Title: Saccharomyces cerevisiae TIM18 (Mitochondrial import inner membrane translocase subunit TIM18) [Q08749]

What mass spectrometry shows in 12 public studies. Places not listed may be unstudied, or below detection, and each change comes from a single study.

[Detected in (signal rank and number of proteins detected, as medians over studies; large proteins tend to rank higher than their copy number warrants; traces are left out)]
cultured cells  no. 2300 of 4000 (10 studies, middle half 1900 to 2800)

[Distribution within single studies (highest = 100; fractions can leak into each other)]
fractions of cultured cells: 3,000 g pellet 100, 1,000 g pellet 63, 6,000 g pellet 30

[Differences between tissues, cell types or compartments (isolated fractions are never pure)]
Elo3-isolated ER membranes vs whole cell lysate [Saccharomyces cerevisiae cells expressing Elo3 bait grown in SCD complete medium]: 5.6× higher (n=3)
Rtn1-isolated ER membranes vs whole cell lysate [Saccharomyces cerevisiae cells expressing Rtn1 bait grown in SCD complete medium]: 5.5× higher (n=3)